## Homo sapiens CCDC106 Coiled-coil domain-containing protein 106

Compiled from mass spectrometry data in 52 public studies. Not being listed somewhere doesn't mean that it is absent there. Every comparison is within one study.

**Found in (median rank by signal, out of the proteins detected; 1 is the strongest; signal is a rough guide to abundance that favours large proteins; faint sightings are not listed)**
- RC-K8 cells | #2700 of 7800 (1 study)
- TEX cells | #2700 of 6800 (1 study)
- MEG-01 cells | #3700 of 7400 (1 study)
- VL-17A cells | #3400 of 6100 (1 study)
- medulloblastoma | #4300 of 8200 (1 study)
- Huh7 cells | #4600 of 9000 (2 studies, 3400 to 5800)
- medulloblastoma tumor | #4400 of 8300 (1 study)
- THP-1 cells | #3900 of 6400 (1 study)
- induced pluripotent stem cells | #4500 of 7800 (3 studies, 2100 to 4800)
- MV4-11 cells | #4800 of 8100 (2 studies, 3800 to 5900)
- hESC-derived organoids | #4600 of 7200 (1 study)
- DAOY cells | #4600 of 7000 (1 study)
- HEK293 cells | #5300 of 8900 (3 studies, 4200 to 5900)
- Ramos cells | #4700 of 6800 (1 study)
- OCI-Ly1 cells | #5200 of 7900 (1 study)
- PANC-1 cells | #5200 of 7800 (1 study)
- JJN-3 cells | #5400 of 8400 (1 study)
- induced neurons | #5300 of 7600 (1 study)
- T-REx-293 cells | #5800 of 8900 (1 study)
- prostate cancer cells | #6300 of 9600 (1 study)

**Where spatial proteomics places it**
- nucleus | NCI-H1568 cells, NCI-H1975 cells, NCI-H2009 cells, HEK293 cells
- high-density nucleosol, including ribosome | MCF7 cells, NCI-H322 cells

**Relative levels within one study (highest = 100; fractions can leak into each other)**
- bone cancer cell lines 100, ovary cancer cell lines 76, haematopoietic and lymphoid cancer cell lines 72, prostate cancer cell lines 66, down to stomach cancer cell lines 33
- SK-BR-3 cells 100, BT-549 cells 63, HCC1187 cells 55, MCF7 cells 45, down to LCC2 cells 13
- HCC1419 cells 100, MDA-MB-157 cells 100, T47D cells 97, MCF7 cells 85, down to BT-20 cells 35
- ALL-PO cells 100, COG-LL-402h cells 96, NALM-6 cells 79, MN-60 cells 77, down to CCRF-HSB-2 cells 20
- HuH-1 cells 100, PH5CH hepatocytes 72, HuH-6 cells 60, HLF cells 60, down to SNU-182 cells 29
- PH5CH-LTm cells 100, PH5CM-LTb1 cells 93, HuH-1 cells 77, PH5CH cells 55, down to SNU-182 cells 22

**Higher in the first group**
- cultured human cells; FBL knockdown vs scrambled control, 48 h: 1.6x (n=3)
- cultured human cells; FBL knockdown vs scrambled control, 96 h: 1.3x (n=3)
- human Ff-I01 iPSCs differentiated into hepatocyte-like cells in 2D culture; day 7 of differentiation vs day 0 iPSCs: 2.4x (n=3)
- human PANC-1 pancreatic cancer cells; RMC-7977 (24 h) vs DMSO: 1.5x (n=3)
- human SH-SY5Y neuroblastoma cells; differentiated vs undifferentiated, wild type: quantified only in Diff WT (n=3)

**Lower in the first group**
- human A375 melanoma cells; riboflavin-deficient vs 1 µM riboflavin medium, 96 h: 2.1x (n=5)
- human A375 melanoma cells; riboflavin-deficient vs 1 µM riboflavin medium, 144 h: 2x (n=5)
- human HEK293 wild-type cells; hypoxia (1% O2, 1 week) vs normoxia (21% O2): 1.8x (n=3)
- human HMC3 microglial cells; narciclasine (24 h) vs DMSO: 1.8x (n=3)
- lysosomes isolated by Lyso-IP from human K562 CRISPRi cells (total lysosomal extract); ATP6V1E1 knockdown vs non-targeting control: 2.8x (n=3)
- human LNCaP cells; compound T (48 h) vs DMSO: 3.6x (n=3)
- human MDA-MB-231 breast cancer cells; palbociclib (7 days) vs DMSO, in serum-containing medium: 1.6x (n=2)
- human MDA-MB-231 breast cancer cells; palbociclib (7 days) vs DMSO, serum-free medium for the last 24 h: 1.6x (n=3)
- human RC-K8 lymphoma cell clones; ZNF217 knockout vs wild type: 1.7x (n=4)
- human ReNcell neural stem cells differentiated into neurons; day 8 vs day 0 of neuronal induction, 2D culture: 1.4x (n=2)
- human ReNcell neural stem cells differentiated into neurons; day 18 vs day 0 of neuronal induction, 2D culture: 1.5x (n=2)
- human ReNcell neural stem cells differentiated into neurons; day 3 vs day 0 of neuronal induction, 3D culture: 1.8x (n=2)
- human ReNcell neural stem cells differentiated into neurons; day 8 vs day 0 of neuronal induction, 3D culture: 1.3x (n=2)
- human SH-SY5Y neuroblastoma cells; differentiation for 10 days vs undifferentiated, wild type: 2.1x (n=3)
- human SKBR3 cells; 10-fold excess cysteine vs complete medium (24 h): 2.7x (n=3)
- human naive pluripotent stem cells differentiated in 2D culture toward trophectoderm; 2% DMSO vs N2B27 medium without DMSO: 2.1x
- human VL-17A cells (HepG2 derivative overexpressing alcohol dehydrogenase and CYP2E1); 100 mM ethanol for 48 h vs untreated: 2.9x (n=5)

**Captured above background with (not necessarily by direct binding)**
- tagged-bait pull-downs from human Flp-In T-REx 293 cells; ADAR1 p110 wild-type bait vs GFP control bait, no interferon: quantified only in p110 WT untreated (n=3)
- tagged-bait pull-downs from human Flp-In T-REx 293 cells; ADAR1 p110 wild-type bait vs GFP control bait, interferon treated: quantified only in p110 WT IFN (n=3)
- tagged-bait pull-downs from human Flp-In T-REx 293 cells; ADAR1 p150 wild-type bait vs GFP control bait, interferon treated: quantified only in p150 WT IFN (n=3)
- anti-GFP pull-downs from human HEK293 cells; GFP-NRBP1 pull-down vs wild-type cells (no GFP), both treated with 0.5 M sorbitol for 30 min: 2.1x (n=5, technical repeats)
- anti-FLAG pull-downs from human HEK293T cells; Flag-YTHDC1 pull-down vs empty vector pull-down: 5x (n=3)
- human NCI-H69 small cell lung cancer cells; EZH2 ProtA-TurboID vs IgG control, after DMSO: 2.3x (n=3)
- immunoprecipitates from human U2OS cells; MCL1 pull-down vs control IgG, in control siRNA cells: quantified only in MCL1 IP, control siRNA (n=3)
- immunoprecipitates from human U2OS cells; MCL1 pull-down vs control IgG, in HUWE1 siRNA cells: quantified only in MCL1 IP, HUWE1 knockdown (n=3)

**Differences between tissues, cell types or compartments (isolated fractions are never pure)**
- Homo sapiens HEK293F cells; nuclear fraction vs cytoplasmic fraction: quantified only in nucleus input (n=4)
- Homo sapiens; HLE cells vs PH5CH hepatocytes: 1.5x lower (n=3)